Dietary cholesterol in livers of Coasy-knockdown mice on a choline-deficient, high-fat diet

Mice fed a choline-deficient, L-amino acid-defined, high-fat diet and treated with an antisense oligonucleotide against Coasy either received 2% cholesterol in the diet or did not, and whole livers were compared. Coasy makes coenzyme A, and cholesterol synthesis starts from acetyl-CoA. Dietary cholesterol normally switches off the liver's own sterol synthesis through SREBP2 and activates cholesterol export through LXR.

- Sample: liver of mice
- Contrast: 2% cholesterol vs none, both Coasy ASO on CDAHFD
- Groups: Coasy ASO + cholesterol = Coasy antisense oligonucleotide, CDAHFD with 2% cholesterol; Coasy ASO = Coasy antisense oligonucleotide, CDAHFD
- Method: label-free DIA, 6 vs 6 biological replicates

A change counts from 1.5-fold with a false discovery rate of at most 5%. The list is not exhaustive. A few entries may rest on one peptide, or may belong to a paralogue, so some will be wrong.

Of 8234 proteins tested, 36 were higher and 37 lower in “Coasy ASO + cholesterol” than in “Coasy ASO”.

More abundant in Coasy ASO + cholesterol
Scd1 (Acyl-CoA desaturase 1): 4-fold, 6/6 agree, q=0.007; Pbk (Lymphokine-activated killer T-cell-originated protein kinase): 3.1-fold, 6/6 agree, q=0.003; Crym (Ketimine reductase mu-crystallin): 3-fold, 6/6 agree, q=0.01; Acnat2 (Acyl-coenzyme A amino acid N-acyltransferase 2): 2.8-fold, 6/6 agree, q=0.04; Abcg8 (ATP-binding cassette sub-family G member 8): 2.4-fold, 6/6 agree, q=0.03; Cdk1 (Cyclin-dependent kinase 1): 2.3-fold, 6/6 agree, q=0.002; Abcg5 (ATP-binding cassette sub-family G member 5): 2.3-fold, 6/6 agree, q=0.003; Abcg1 (ATP-binding cassette sub-family G member 1): 2.2-fold, 6/6 agree, q=0.004; Prg4 (Proteoglycan 4): 2.2-fold, 6/6 agree, q=0.03; Mcm5 (DNA replication licensing factor MCM5): 2.1-fold, 6/6 agree, q=0.0003; Mcm2 (DNA replication licensing factor MCM2): 2.1-fold, 6/6 agree, q=0.0002.
Mcm3 (DNA replication licensing factor MCM3): 2.1-fold, 6/6 agree, q=6e-05; Ggcx (Vitamin K-dependent gamma-carboxylase): 2-fold, 6/6 agree, q=0.02; Prpf38b (Pre-mRNA-splicing factor 38B): 2-fold, 6/6 agree, q=0.05; Ncapg (Non-SMC condensin I complex, subunit G): 2-fold, 6/6 agree, q=0.04; Mcm7 (DNA replication licensing factor MCM7): 2-fold, 6/6 agree, q=0.0005; Stmn1 (Stathmin): 1.9-fold, 6/6 agree, q=0.004; Mcm4 (DNA replication licensing factor MCM4): 1.9-fold, 6/6 agree, q=0.0002; Pxdn (Peroxidasin homolog): 1.9-fold, 6/6 agree, q=0.02; Mcm6 (DNA replication licensing factor MCM6): 1.9-fold, 6/6 agree, q=0.001; Ncapd2 (Condensin complex subunit 1): 1.8-fold, 6/6 agree, q=0.02; Lig1 (DNA ligase 1): 1.8-fold, 6/6 agree, q=0.002.
Aldh18a1 (Delta-1-pyrroline-5-carboxylate synthase): 1.8-fold, 6/6 agree, q=0.02; Gstm3 (Glutathione S-transferase Mu 3): 1.7-fold, 6/6 agree, q=0.01; Cyp2a5 (Cytochrome P450 2A5): 1.7-fold, 6/6 agree, q=0.04; Slc8b1 (Mitochondrial sodium/calcium exchanger protein): 1.7-fold, 4/4 agree, q=0.03; Lgals3bp (Galectin-3-binding protein): 1.7-fold, 6/6 agree, q=0.008; Pros1 (Vitamin K-dependent protein S): 1.7-fold, 6/6 agree, q=0.007; Sts (Steryl-sulfatase): 1.6-fold, 6/6 agree, q=0.04; Smc2 (Structural maintenance of chromosomes protein 2): 1.6-fold, 6/6 agree, q=0.003; Dap (Death-associated protein 1): 1.6-fold, 6/6 agree, q=0.05; Trpv2 (Transient receptor potential cation channel subfamily V member 2): 1.5-fold, 6/6 agree, q=0.04; Kng2 (HMW kininogen-II): 1.5-fold, 6/6 agree, q=0.003.
Itih2 (Inter-alpha-trypsin inhibitor heavy chain H2): 1.5-fold, 6/6 agree, q=0.01; Pycr2 (Pyrroline-5-carboxylate reductase 2): 1.5-fold, 6/6 agree, q=0.01; Mad2l1 (Mitotic spindle assembly checkpoint protein MAD2A): 1.5-fold, 6/6 agree, q=0.01.

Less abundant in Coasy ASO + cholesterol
Sqle (Squalene monooxygenase): 22-fold, 6/6 agree, q=2e-05; Fdft1 (Squalene synthase): 20-fold, 5/5 agree, q=1e-06; Idi1 (Isopentenyl-diphosphate Delta-isomerase 1): 11-fold, 6/6 agree, q=3e-07; Hmgcs1 (Hydroxymethylglutaryl-CoA synthase, cytoplasmic): 10-fold, 6/6 agree, q=1e-06; Mvd (Diphosphomevalonate decarboxylase): 9.3-fold, 6/6 agree, q=8e-07; Hmgcr (3-hydroxy-3-methylglutaryl-coenzyme A reductase): 8.2-fold, 6/6 agree, q=0.0002; Fdps (Farnesyl pyrophosphate synthase): 8-fold, 6/6 agree, q=7e-07; Cyp51a1 (Lanosterol 14-alpha demethylase): 7.3-fold, 6/6 agree, q=2e-07; Msmo1 (Methylsterol monooxygenase 1): 5.8-fold, 6/6 agree, q=1e-06; Nsdhl (Sterol-4-alpha-carboxylate 3-dehydrogenase, decarboxylating): 5.6-fold, 6/6 agree, q=2e-06; Mvk (Mevalonate kinase): 4.2-fold, 6/6 agree, q=3e-06; Pcsk9 (Proprotein convertase subtilisin/kexin type 9): 4.1-fold, 4/4 agree, q=0.003; Lss (Lanosterol synthase): 3.7-fold, 6/6 agree, q=4e-06; Pmvk (Phosphomevalonate kinase): 3.6-fold, 6/6 agree, q=3e-05; Aldoc (Fructose-bisphosphate aldolase C): 3.2-fold, 6/6 agree, q=0.0001; Dhcr7 (7-dehydrocholesterol reductase): 2.9-fold, 6/6 agree, q=0.0001; Hsd17b7 (3-keto-steroid reductase/17-beta-hydroxysteroid dehydrogenase 7): 2.7-fold, 6/6 agree, q=9e-06.
Pank3 (Pantothenate kinase 3): 2.6-fold, 6/6 agree, q=0.05; Acss2 (Acetyl-coenzyme A synthetase, cytoplasmic): 2.6-fold, 6/6 agree, q=0.0002; Stard4 (StAR-related lipid transfer protein 4): 2.5-fold, 6/6 agree, q=4e-06; Aacs (Acetoacetyl-CoA synthetase): 2.5-fold, 6/6 agree, q=0.0003; Plin4 (Perilipin-4): 2.4-fold, 6/6 agree, q=0.02; Cyp8b1 (7-alpha-hydroxycholest-4-en-3-one 12-alpha-hydroxylase): 2.3-fold, 6/6 agree, q=0.02; Acacb (Acetyl-CoA carboxylase 2): 2.3-fold, 6/6 agree, q=0.002; Rdh11 (Retinol dehydrogenase 11): 2.1-fold, 6/6 agree, q=0.0005; Erg28 (Ergosterol biosynthetic protein 28 homolog): 2.1-fold, 6/6 agree, q=0.02; Tm7sf2 (Delta(14)-sterol reductase TM7SF2): 2.1-fold, 6/6 agree, q=0.003; Ugt1a5 (UDP-glucuronosyltransferase): 1.9-fold, 6/6 agree, q=0.0002; Sc5d (Lathosterol oxidase): 1.8-fold, 6/6 agree, q=0.03; Acly (ATP-citrate synthase): 1.7-fold, 6/6 agree, q=0.04; Tlcd2 (TLC domain-containing protein 2): 1.6-fold, 6/6 agree, q=0.05; Mgam (Maltase-glucoamylase): 1.6-fold, 6/6 agree, q=0.0003; Echdc1 (Ethylmalonyl-CoA decarboxylase): 1.6-fold, 6/6 agree, q=0.006; Slco2b1 (Solute carrier organic anion transporter family member 2B1): 1.6-fold, 6/6 agree, q=0.02.
Adipor2 (Adiponectin receptor protein 2): 1.5-fold, 6/6 agree, q=0.05; Rtp3 (Receptor-transporting protein 3): 1.5-fold, 6/6 agree, q=0.04; Mmab (Corrinoid adenosyltransferase MMAB): 1.5-fold, 6/6 agree, q=0.004.

Almost every enzyme of the mevalonate and sterol synthesis pathway falls steeply, from Hmgcs1 and Hmgcr to Sqle, Fdft1, Cyp51a1 and Dhcr7, together with the SREBP2 target Pcsk9. The LXR-driven cholesterol exporters Abcg5, Abcg8 and Abcg1 rise. Several DNA replication and mitosis proteins (MCM2 to MCM7, Cdk1, Pbk) also increase, suggesting more cell proliferation in the cholesterol-fed livers.